# Mus musculus Ano6 Anoctamin-6 [Q6P9J9]

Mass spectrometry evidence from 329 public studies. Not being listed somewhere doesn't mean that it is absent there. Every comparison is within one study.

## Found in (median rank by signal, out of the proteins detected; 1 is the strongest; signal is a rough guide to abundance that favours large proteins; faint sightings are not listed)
• lung fibroblasts | rank 430 of 7100 (1 study)
• intestinal villus | rank 350 of 1000 (1 study)
• hepatoma cells | rank 1100 of 8600 (1 study)
• kidney glomerulus | rank 1100 of 8800 (1 study)
• superior mesenteric artery | rank 610 of 2400 (1 study)
• mesangial cells | rank 770 of 3500 (1 study)
• cortical astrocytes | rank 1100 of 6500 (1 study)
• glomerular endothelial cells | rank 880 of 4000 (1 study)
• skin fibroblasts | rank 1100 of 5400 (1 study)
• liver-recruited macrophages | rank 1000 of 4600 (1 study)
• MH22a cells | rank 1200 of 6300 (1 study)
• podocytes | rank 1100 of 5500 (2 studies, 990 to 1300)
• glomeruli | rank 1600 of 9700 (1 study)
• lymph node fibroblastic reticular cells | rank 840 of 2800 (1 study)
• fibroblasts | rank 1300 of 6400 (2 studies, 820 to 1800)
• preosteoclasts | rank 1200 of 5600 (1 study)
• back skin dermis | rank 730 of 1900 (1 study)
• alveolar macrophages | rank 1100 of 4000 (1 study)
• pancreatic cancer cells | rank 1500 of 7100 (1 study)
• forebrain | rank 1500 of 7600 (1 study)
• intestinal smooth muscle | rank 560 of 960 (1 study)
• blood myeloid cells | rank 1400 of 6000 (1 study)
• pericytes | rank 1300 of 5000 (1 study)
• ear dermis | rank 850 of 2000 (1 study)
• KPK cells | rank 1200 of 3700 (1 study)
• MEF cells | rank 1400 of 5100 (1 study)
• small intestine epithelium | rank 1300 of 4200 (2 studies, 1100 to 1500)
• bEnd.3 cells | rank 1500 of 5300 (2 studies, 1300 to 1600)
• thoracic aorta | rank 1900 of 7900 (1 study)
• jejunum | rank 1600 of 5400 (3 studies, 1500 to 3000)
• KP-1 cells | rank 1300 of 3600 (1 study)
• peritoneal macrophages | rank 1800 of 6800 (1 study)
• lung | rank 1700 of 5700 (17 studies, middle half 1200 to 2100)
• CLU177 cells | rank 1500 of 4100 (1 study)
• glomerulus | rank 1700 of 5100 (4 studies, 990 to 2700)
• Hepa 1-6 cells | rank 1800 of 6100 (2 studies, 1400 to 2200)
• C2C12 cells | rank 1900 of 6100 (2 studies, 1800 to 1900)
• pulmonary artery smooth muscle cells | rank 1100 of 2200 (1 study)
• aortic root | rank 1200 of 2400 (1 study)
• 3T3-L1 adipocytes | rank 1300 of 3000 (1 study)
• small intestine | rank 2000 of 6000 (2 studies, 1700 to 2200)
• E0771 cells | rank 2000 of 6000 (1 study)
• NIH-3T3 cells | rank 1900 of 5300 (6 studies, 1600 to 3600)
• thymus | rank 2300 of 7800 (3 studies, 1700 to 2900)
• Pfa1 cells | rank 1700 of 4100 (1 study)
• brain endothelial cells | rank 1700 of 4300 (5 studies, 360 to 3600)
• lung neutrophils | rank 1700 of 4000 (2 studies, 1500 to 1800)
• bone marrow neutrophils | rank 1700 of 4100 (2 studies, 1600 to 1800)
• spinal cord neural stem cells | rank 1900 of 5400 (1 study)
• kidney tubules | rank 2100 of 6100 (2 studies, 1900 to 2200)
• sciatic nerve | rank 2100 of 6400 (5 studies, 2000 to 2600)
• bone marrow-derived macrophages | rank 2000 of 5600 (10 studies, middle half 1800 to 2400)
• cerebral microvessels | rank 1300 of 2300 (1 study)
• embryonic fibroblasts | rank 2000 of 5500 (25 studies, middle half 1800 to 2300)
• subcutaneous adipose tissue | rank 2100 of 6200 (2 studies, 2000 to 2200)
• cultured microglia | rank 2300 of 7000 (1 study)
• aorta | rank 1800 of 4400 (3 studies, 1400 to 2200)
• GT1-7 cells | rank 1700 of 3700 (1 study)
• AML12 cells | rank 1800 of 4100 (3 studies, 1200 to 2600)
• osteoclasts | rank 1700 of 3400 (1 study)
• spinal cord macrophages | rank 2600 of 8400 (1 study)
• colon epithelial cells | rank 2300 of 6200 (2 studies, 1500 to 3000)
• kidney (Mus musculus with Mouse kidney parvovirus) | rank 1300 of 2100 (1 study)
• mIMCD-3 cells | rank 2100 of 5100 (2 studies, 1200 to 2900)
• kidney | rank 2100 of 5200 (22 studies, middle half 1700 to 2300)
• spinal cord stem cell cultures | rank 2000 of 4900 (1 study)
• ileum | rank 2300 of 6100 (1 study)
• ovary | rank 2400 of 6900 (2 studies, 1800 to 3000)
• gonadal white adipocytes | rank 2600 of 7600 (1 study)
• iKras PDAC cells | rank 2100 of 5100 (1 study)
• tendon | rank 1600 of 3000 (2 studies, 1100 to 2200)
• visceral adipose tissue | rank 2400 of 6400 (2 studies, 2300 to 2600)
• MPC3 cells | rank 1500 of 2500 (1 study)
• diaphragm | rank 2400 of 6100 (1 study)
• Th17 cells | rank 2400 of 6000 (1 study)
• intestine | rank 2500 of 6200 (2 studies, 2300 to 2600)
• tenocytes | rank 2500 of 6200 (1 study)
• N9 microglia | rank 2500 of 6300 (1 study)
• splenic red pulp macrophages | rank 2500 of 6400 (1 study)
• bone marrow inflammatory monocytes | rank 2600 of 6700 (1 study)
• primary myoblasts | rank 2300 of 5000 (2 studies, 1600 to 2900)
• bone marrow-derived dendritic cells | rank 1600 of 2600 (1 study)
• bone marrow-derived dendritic cells (Mus musculus with Murine coronavirus) | rank 1600 of 2600 (1 study)
• quadriceps muscle | rank 2200 of 4700 (2 studies, 1300 to 3200)
• brown adipose tissue | rank 2400 of 5300 (6 studies, 2200 to 3100)
• dorsal root ganglion | rank 2900 of 7900 (3 studies, 840 to 3200)
• spleen | rank 2800 of 7000 (10 studies, middle half 2100 to 3300)
• NCU10K cells | rank 2000 of 3600 (1 study)
• naive CD4+ T cells | rank 2300 of 4500 (1 study)
• ML-1 cells | rank 2900 of 7000 (1 study)
• peritoneal exudate cells | rank 2400 of 4700 (1 study)
• IMG microglial cells | rank 3100 of 7700 (2 studies, 2800 to 3300)
• reprogrammed hepatocytes | rank 2200 of 3800 (1 study)
• skeletal muscle | rank 2600 of 5600 (4 studies, 2400 to 3700)
• LLC cells | rank 2600 of 5500 (1 study)
• cardiac outflow tract | rank 2800 of 6200 (1 study)
• primary neurons | rank 3400 of 9200 (1 study)
• Th2 cells | rank 3000 of 7200 (2 studies, 2600 to 3500)
• NSC-34 cells | rank 2800 of 6300 (1 study)
• immortalized macrophages | rank 2600 of 4900 (1 study)
• B16-F10 cells | rank 3200 of 7400 (1 study)
• calvarial osteoblasts | rank 2600 of 4800 (1 study)
• T cells | rank 3000 of 6500 (2 studies, 1500 to 4500)
• lineage-negative bone marrow cells | rank 2300 of 4000 (1 study)
• gonadal adipose tissue | rank 3000 of 6400 (1 study)
• nucleus pulposus | rank 2400 of 4300 (1 study)
• bone marrow | rank 3300 of 7600 (2 studies)
• RAW264.7 cells | rank 2800 of 5300 (3 studies, 2000 to 3100)
• adipose tissue | rank 3100 of 6500 (1 study)
• femur | rank 3000 of 6200 (1 study)
• epididymal white adipose tissue | rank 3000 of 6200 (3 studies, 2400 to 3000)
• small cell lung cancer cells | rank 2900 of 5700 (1 study)
• Y1 cells | rank 2200 of 3400 (1 study)
• circle of Willis | rank 2400 of 4000 (1 study)
• subcutaneous white adipose tissue | rank 3000 of 6100 (3 studies, 3000 to 3500)
• colon | rank 3700 of 8800 (3 studies, 2000 to 3700)
• calvaria | rank 2700 of 4600 (1 study)
• peritoneal mast cells | rank 2700 of 4700 (1 study)
• BV-2 cells | rank 3100 of 6100 (4 studies, 1500 to 3100)
• Hoxb8-derived macrophages | rank 2600 of 4300 (1 study)
• activated CD4+ T cells | rank 2700 of 4600 (2 studies, 2500 to 3000)
• immortalized bone marrow-derived macrophages | rank 3000 of 5700 (2 studies, 2800 to 3300)
• pancreas | rank 3500 of 7400 (2 studies, 3100 to 3800)
• muscle | rank 2400 of 3500 (1 study)
• stomach | rank 3600 of 7700 (3 studies, 3500 to 3900)
• Ba/F3 cells | rank 3000 of 5300 (2 studies, 2500 to 3500)
• alveolar type 2 cells | rank 2500 of 3700 (1 study)
• pancreatic islets | rank 3800 of 8400 (3 studies, 3500 to 5700)
• LM3 cells | rank 3100 of 5800 (1 study)
• sperm | rank 2900 of 4700 (2 studies)
• paw skin | rank 3500 of 6900 (2 studies, 3000 to 3900)
• forearm bone | rank 3300 of 6400 (1 study)
• soleus muscle | rank 3000 of 5100 (2 studies, 2900 to 3100)
• lung adenocarcinoma cells | rank 3200 of 5500 (1 study)
• cortical neurons | rank 3900 of 8600 (1 study)
• J774A.1 cells | rank 3400 of 5900 (1 study)
• γδT17 cells | rank 3500 of 6100 (1 study)
• pancreatic cancer organoids | rank 3200 of 5100 (1 study)
• lung tumor | rank 3300 of 5500 (1 study)
• spleen B cells | rank 3500 of 5900 (2 studies, 3200 to 3700)
• bone marrow pro/pre-B cells | rank 2900 of 4200 (1 study)
• heart | rank 3600 of 6500 (3 studies, 2600 to 4300)
• microglia | rank 3600 of 6300 (7 studies, 2500 to 4800)
• spinal cord | rank 3800 of 6900 (1 study)
• B cells | rank 3700 of 6800 (2 studies, 3600 to 3800)
• naive CD8+ T cells | rank 3100 of 4700 (2 studies, 2900 to 3400)
• neural stem cells | rank 3700 of 6500 (2 studies, 1900 to 5600)
• embryonic stem cells | rank 4000 of 7200 (3 studies, 2800 to 5200)
• cardiomyocytes | rank 3500 of 5500 (1 study)
• CD8+ T cells | rank 4000 of 6700 (5 studies, 3900 to 4700)
• B16 cells | rank 3600 of 5600 (1 study)
• colon epithelium (Mus musculus with Citrobacter rodentium) | rank 3900 of 6300 (1 study)
• large intestine | rank 4200 of 7300 (1 study)
• cancer-associated fibroblasts | rank 3700 of 5500 (1 study)
• intestinal epithelial cells | rank 4300 of 7300 (1 study)
• right atrium | rank 3700 of 5500 (1 study)
• Neuro-2a cells | rank 4300 of 7200 (2 studies, 3600 to 5000)
• hippocampal neurons | rank 4400 of 7300 (2 studies, 3300 to 5400)
• liver | rank 4200 of 6800 (11 studies, middle half 3500 to 4600)
• lymph node T cells | rank 4300 of 7000 (1 study)
• embryo head | rank 4400 of 7400 (1 study)
• MutuDC cells | rank 4200 of 6400 (1 study)
• brain | rank 4600 of 7600 (5 studies, 2900 to 5700)
• pelvis | rank 4100 of 6100 (1 study)
• cytotoxic T cells | rank 4300 of 6600 (1 study)
• blood progenitor cells | rank 4900 of 8300 (1 study)
• retina | rank 4600 of 7300 (1 study)
• hematopoietic progenitor cells | rank 4400 of 6600 (1 study)
• CD4+ T cells | rank 4600 of 7200 (4 studies, 4000 to 5100)
• hepatocytes | rank 4500 of 7100 (2 studies, 4500 to 4600)
• cerebral cortex | rank 5000 of 8600 (1 study)
• liver sinusoidal endothelial cells | rank 4400 of 6500 (1 study)
• hippocampus | rank 4900 of 7900 (2 studies, 4500 to 5300)
• muscle stem cells | rank 4800 of 6900 (1 study)
• somites | rank 5000 of 7500 (1 study)
• striatum | rank 5500 of 8800 (1 study)
• anterior presomitic mesoderm | rank 5200 of 7500 (1 study)
• testis | rank 5700 of 8600 (1 study)
• thalamus | rank 6000 of 8800 (1 study)

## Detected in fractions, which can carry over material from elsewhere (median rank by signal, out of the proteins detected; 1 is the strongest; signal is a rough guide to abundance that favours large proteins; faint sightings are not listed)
• M1 myeloid leukemia cells, cell surface | rank 33 of 800 (1 study)
• dermal microvascular endothelial cells, extracellular vesicles | rank 110 of 3300 (1 study)
• embryonic fibroblasts, cell surface | rank 54 of 570 (1 study)
• spleen, integral membranes | rank 140 of 2200 (1 study)
• intestine, integral membranes | rank 140 of 1900 (1 study)
• 4T1 cells, small extracellular vesicles | rank 300 of 3300 (2 studies, 150 to 440)
• brain endothelial cells, extracellular vesicles | rank 360 of 4900 (1 study)
• bone marrow-derived macrophages, phagosomes | rank 250 of 2100 (1 study)
• embryonic stem cells, cell surface | rank 180 of 1000 (1 study)
• 4T1 cells, big extracellular vesicles | rank 150 of 620 (1 study)
• HCA1 hepatocellular carcinoma cells, extracellular vesicles | rank 160 of 560 (1 study)
• T-cell blasts, T-cell immunological synaptosomes | rank 400 of 3300 (1 study)
• lung, integral membranes | rank 350 of 2200 (1 study)
• 4T1 cells, extracellular vesicles | rank 260 of 1100 (1 study)
• kidney, integral membranes | rank 330 of 1700 (1 study)
• small intestinal epithelial cells, membranes | rank 660 of 6400 (1 study)
• urinary bladder, integral membranes | rank 430 of 1800 (1 study)
• MH-S cells, extracellular vesicles | rank 680 of 4300 (1 study)
• T-cell blasts, exosomes | rank 590 of 3100 (1 study)
• E0771 LM2 cells, plasma membrane | rank 620 of 3300 (1 study)
• lung, extracellular vesicles | rank 560 of 2600 (1 study)
• intestinal organoids, mitochondria | rank 670 of 2700 (1 study)
• primary myoblasts, cytoplasm | rank 880 of 3800 (1 study)
• embryonic fibroblasts, membranes | rank 960 of 3700 (1 study)
• mesothelial cells, membranes | rank 1300 of 6000 (1 study)
• GT1-7 cells, mitochondria | rank 1000 of 3400 (1 study)
• lung, nuclear extract | rank 1600 of 7400 (1 study)
• brain microvessels, microvascular fragments | rank 2100 of 9100 (1 study)
• bone marrow, membranes | rank 2100 of 8500 (1 study)
• C2C12 cells, cytoplasm | rank 1900 of 6900 (1 study)

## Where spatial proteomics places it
• plasma membrane | cortical neurons, primary neurons, E14TG2a cells

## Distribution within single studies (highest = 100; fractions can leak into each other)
• kidney 100, brain 23, liver 19
• lung 100, kidney 35, thymus 23, spleen 11
• cultured microglia 100, BV-2 cells 59, microglia 22
• kidney 100, liver 37, brain 31
• lung 100, small intestine 75, spleen 71, subcutaneous white adipose tissue 57, down to brain 21
• sciatic nerve 100, dorsal root ganglion 53, paw skin 32, dorsal spinal cord 14

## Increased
• TLR9 ligand added vs none, in wild-type B cells stimulated with anti-IgM and anti-CD40 — splenic CD23+ B cells from mice, purified and stimulated in vitro — 2-fold (n=4)
• TLR9 ligand added vs none, in Rock1 knockout B cells stimulated with anti-IgM and anti-CD40 — splenic CD23+ B cells from mice, purified and stimulated in vitro — 1.9-fold (n=4)
• Compound 27 Elovl1 inhibitor (7 days) vs vehicle — membrane fraction of bone marrow cells from INR leukemic mice co-cultured with bone marrow endothelial cells — 1.6-fold (n=3)
• wild-type C. rodentium-attached cells (6 dpi) vs uninfected — EpCAM+ colonic epithelial cells sorted from distal colon of C57BL/6 mice — 1.6-fold (n=3)
• CRM12 C. rodentium-attached cells (6 dpi) vs uninfected — EpCAM+ colonic epithelial cells sorted from distal colon of C57BL/6 mice — 1.9-fold (n=3)
• Lsd1 knockout vs wild type — mouse CCE embryonic stem cells — 1.5-fold (n=4)
• Ctu1 knockout vs control, both with 50 nM rapamycin — mouse EPP2 pancreatic cancer cells with doxycycline-induced Cas9 — 1.6-fold (n=5)
• Elp3 knockout vs control, both with 50 nM rapamycin — mouse EPP2 pancreatic cancer cells with doxycycline-induced Cas9 — 1.8-fold (n=5)
• differentiated enterocyte-like state (Wnt inhibition with IWP-2) vs crypt-like state (Wnt stimulation with CHIR99021) — mini-gut organoids grown from mouse Lgr5+ intestinal stem cells in Matrigel — 4.9-fold (n=3)
• differentiated (Wnt inhibition, IWP-2) vs crypt-like (Wnt stimulation, CHIR99021) — mini-gut organoids grown in Matrigel from mouse Lgr5+ intestinal stem cells — 5-fold (n=3)
• CCl4 vs olive oil control — liver of male C57BL/6 mice — 1.8-fold (n=3)
• advanced NASH (fibrotic) vs normal — liver of mice — 2.3-fold (n=8)
• with gut microbiota vs germ-free, both fed high linoleic safflower oil diet — liver of mice — quantified only in MPF linoleic (n=5)
• high-fat diet vs normal chow diet — liver of mice — 1.6-fold (n=8)
• osmotic stress (sucrose 450 mosm/L, 24 h) vs control medium, both mock transfected — mouse embryonic fibroblast (MEF) cells — 1.7-fold (n=5)
• osmotic stress (sucrose 450 mosm/L, 24 h) vs control medium, both Bpgm knockdown — mouse embryonic fibroblast (MEF) cells — 1.7-fold (n=5)
• bafilomycin A1 vs mock — MutuDC dendritic cell line from mouse — 1.6-fold (n=3)
• beta-cell Vps41 knockout vs floxed control — pancreatic islets of female mice — 1.8-fold (n=3)
• IFN-γ activation vs resting — phagosomes isolated from RAW264.7 mouse macrophages — 2.8-fold (n=3)
• Pkp2 conditional knockout vs control — right ventricle of mice — 1.8-fold (n=5)
• dietary restriction vs ad libitum feeding — small intestinal crypts of young mice — 1.7-fold (n=4)
• 4 weeks vs 1 week of age — spleen of C57BL/6J mice — 1.5-fold (n=10)

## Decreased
• obese vs lean mice, ultracentrifugation-isolated AdEVs — adipocyte-derived extracellular vesicles from epididymal white adipose tissue of male C57BL/6J mice, isolated by ultracentrifugation — 2.4-fold (n=4)
• LPS + IL-4 stimulation vs naive — primary B cells from mouse lymph nodes, activated in culture — 3.1-fold (n=3)
• activated vs naive — primary B cells from mouse lymph nodes — 3.3-fold (n=3)
• LPS and IL-4 (24 h) vs naive — CD19+ B cells sorted from lymph nodes of adult C57BL/6 mice — 1.5-fold (n=3)
• anti-IgM (40 h) vs naive — B cells purified from lymph nodes of adult C57BL/6 mice — 1.7-fold (n=3)
• anti-IgM + anti-CD40 (40 h) vs naive — B cells purified from lymph nodes of adult C57BL/6 mice — 1.9-fold (n=3)
• anti-IgM + anti-CD40 + IL-4 (40 h) vs naive — B cells purified from lymph nodes of adult C57BL/6 mice — 2.1-fold (n=3)
• anti-IgM + IL-4 (40 h) vs naive — B cells purified from lymph nodes of adult C57BL/6 mice — 2-fold (n=3)
• mTOR inhibitor (5 days) vs normal E4.5 — single pre-implantation mouse embryos — quantified only in E4.5 normal (n=4)
• FOXO inhibitor vs none, both with L-carnitine under mTOR inhibitor for 5 days — single pre-implantation mouse embryos — quantified only in 5 d mTORi + carnitine (n=5)
• leukemia with heterozygous mutant IL7R vs control pro/pre-B cells — sorted CD45-intermediate B220-intermediate IgM-negative pro- and pre-B cell precursors from bone marrow of mice — 1.7-fold (n=3)
• Emc3 knockout vs floxed control — brown adipose tissue of mice — 2.2-fold (n=3)
• Igf2 GGCT motif deletion vs wild type — C2C12 mouse myoblast cell lysates — 1.5-fold
• C. rodentium-attached vs non-attached cells, wild-type infection at 6 dpi — EpCAM+ colonic epithelial cells sorted from distal colon of C57BL/6 mice — 1.4-fold (n=3)
• Hpb infection (day 14) vs naive, in control mice — duodenum of adult MCPT5WT x ST2f/f littermate control mice — 1.6-fold (n=4)
• Hpb infection (day 14) vs naive, in mast cell ST2 cKO mice — duodenum of adult MCPT5Cre x ST2f/f mast cell ST2 conditional knockout mice — 1.5-fold (n=4)
• day 3 vs day 0 of reprogramming, wild-type — mouse embryonic fibroblasts and early iPSC colonies during reprogramming with Yamanaka factors — 1.7-fold (n=3)
• wild-type LSD1 rescue vs Lsd1 knockout — mouse CCE embryonic stem cells — 1.4-fold (n=4)
• catalytic-mutant LSD1 (A540E/K662A) rescue vs Lsd1 knockout — mouse CCE embryonic stem cells — 1.4-fold (n=4)
• RDEB vs wild type, 3-4 weeks old — forepaws of mice — 4.1-fold (n=3)
• LPS (6 h) vs untreated, in MARCKS knockout cells — immortalized mouse macrophages with CRISPR MARCKS knockout — 1.9-fold (n=3)
• LPS (24 h) vs untreated, in MARCKS knockout cells — immortalized mouse macrophages with CRISPR MARCKS knockout — 2.3-fold (n=3)
• NPLC0393 vs no NPLC0393, both with CCl4 — liver of male C57BL/6 mice — 1.6-fold (n=3)
• 4 weeks vs 1 week of age — liver of C57BL/6J mice — 2.1-fold (n=10)
• APP NL-G-F knock-in vs wild type, 12 months old — CD11b-positive microglia isolated from cerebrum of mice — 1.7-fold (n=3)
• 4F mini-oocytes (day 21) vs in vivo fully grown oocytes — oocyte-like cells (mini-oocytes) induced in culture from mouse embryonic stem cells vs fully grown oocytes collected from ovaries of mice — 3.8-fold (n=3)
• IFN-γ and LPS (24 h) vs untreated — mouse RAW264.7 macrophage cell line — 2.1-fold (n=3, technical repeats)
• smooth muscle-specific LRP1 knockout vs wild type — superior mesenteric artery of 14-week-old mice — 1.9-fold (n=4)
• high-fat diet vs control diet — visceral white adipose tissue of adult male C57BL/6 mice — 1.7-fold (n=6)
• high-fat diet in low responders vs control diet — visceral white adipose tissue of adult male C57BL/6 mice — 1.8-fold (n=6)

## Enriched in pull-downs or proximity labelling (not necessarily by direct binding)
• FZD4-BioID pull-down vs GFP-BioID pull-down — streptavidin pull-downs of V5-FZD4-BioID from mouse bEnd.3 brain endothelial cells vs streptavidin pull-downs of GFP-BioID from mouse bEnd.3 brain endothelial cells — 15-fold (n=2)
• BACE1-BirA (24 h biotin) vs sham-transfected control (48 h biotin) — streptavidin pull-downs from mouse HT-22 hippocampal cells — quantified only in BACE1-BirA 24 h (n=3)
• hydroxylamine-treated vs no-hydroxylamine control, untreated cells — acyl-biotin exchange pull-downs from immortalized mouse bone marrow-derived macrophages — 9.1-fold (n=3)
• hydroxylamine-treated vs no-hydroxylamine control, LPS-stimulated cells — acyl-biotin exchange pull-downs from immortalized mouse bone marrow-derived macrophages — 7.5-fold (n=3)

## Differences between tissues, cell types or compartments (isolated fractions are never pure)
• brain capillary fraction vs whole brain lysate — Mus musculus — 5.6-fold higher (n=4)
• isolated brain endothelial cells vs full brain tissue — Mus musculus — 22-fold higher (n=4)
• dorsal spinal cord vs dorsal root ganglia — Mus musculus — 3.8-fold lower (n=6)
• crypt region (Paneth cell-enriched) vs villi — laser-capture microdissected regions of mouse small intestine — 3.5-fold lower (n=3)
• kidney vs brain — Mus musculus — 4.3-fold higher (n=2)
• kidney vs brain — Mus musculus — 3.2-fold higher (n=2)
• kidney vs liver, ZT4 — Mus musculus nuclear extract — 2.5-fold higher (n=3)
• kidney vs liver, ZT7 — Mus musculus nuclear extract — 3-fold higher (n=3)
• kidney vs liver, ZT10 — Mus musculus nuclear extract — 5.2-fold higher (n=3)
• lung vs kidney — Mus musculus — 2.3-fold higher (n=3)
• lung vs liver, ZT7 — Mus musculus nuclear extract — 16-fold higher (n=3)
• lung vs liver, ZT10 — Mus musculus nuclear extract — 11-fold higher (n=3)
• TIS vs parental cell lysate — Mus musculus T-cell blasts — 69-fold higher (n=3)
• exosomes vs parental cell lysate — Mus musculus T-cell blasts — 54-fold higher (n=3)
• TIS vs parental cell lysate — Mus musculus T-cell blasts — 130-fold higher (n=3)
• exosomes vs parental cell lysate — Mus musculus T-cell blasts — 53-fold higher (n=3)